Title: PP_0998 – DUF5064 domain-containing protein in Pseudomonas putida

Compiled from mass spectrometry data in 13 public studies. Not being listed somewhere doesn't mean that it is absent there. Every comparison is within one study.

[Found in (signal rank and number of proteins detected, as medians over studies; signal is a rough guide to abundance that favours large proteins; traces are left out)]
cultured cells | no. 580 of 2000 (13 studies, middle half 440 to 720)

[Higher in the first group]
engineered Pseudomonas putida KT2440 strain 2162 cells; gacA deletion vs parent strain: 1.6-fold (n=4)
cells of engineered Pseudomonas putida KT2440 strains; evolved strain LSM1 vs parental strain JE3692, both in glucose minimal medium: 1.9-fold (n=4)
Pseudomonas putida KT2440 CRISPRi strains engineered for isoprenol production; CRISPRi PP_0368+PP_0751+PP_0813 vs control strain: 1.8-fold (n=3)
Pseudomonas putida KT2440 CRISPRi strains engineered for isoprenol production; CRISPRi PP_0368+PP_0812+PP_0814 vs control strain: 1.8-fold (n=3)
Pseudomonas putida KT2440 CRISPRi strains engineered for isoprenol production; CRISPRi PP_0812+PP_0813+PP_0814 vs control strain: 1.7-fold (n=3)
Pseudomonas putida KT2440 CRISPRi strains engineered for isoprenol production; CRISPRi PP_0812+PP_0815+PP_4189 vs control strain: 1.8-fold (n=3)

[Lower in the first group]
engineered Pseudomonas putida KT2440 strain grown in M9 minimal medium; p-coumarate added to D-alanine and L-malate vs D-alanine and L-malate alone: 3.2-fold (n=3)
Pseudomonas putida KT2440 strain HGL0496 cultured in M9 glucose medium; isoprenol vs no isoprenol: 4.1-fold (n=3)
Pseudomonas putida KT2440 strain HGL0500 cultured in M9 glucose medium; isoprenol vs no isoprenol: 5-fold (n=3)
Pseudomonas putida KT2440 strain HGL0638 cultured in M9 glucose medium; isoprenol vs no isoprenol: 6.5-fold (n=3)
Pseudomonas putida KT2440 strain HGL0640 cultured in M9 glucose medium; isoprenol vs no isoprenol: 2.8-fold (n=3)
Pseudomonas putida KT2440 wild-type strain cultures; acetate vs glucose as carbon source: 2.1-fold (n=3)
Pseudomonas putida KT2440 carrying an empty vector; 1 g/L isoprenol vs no isoprenol: 2.5-fold (n=4)
Pseudomonas putida KT2440 CRISPRi strains engineered for isoprenol production; CRISPRi PP_0812+PP_2136 vs control strain: 1.6-fold (n=3)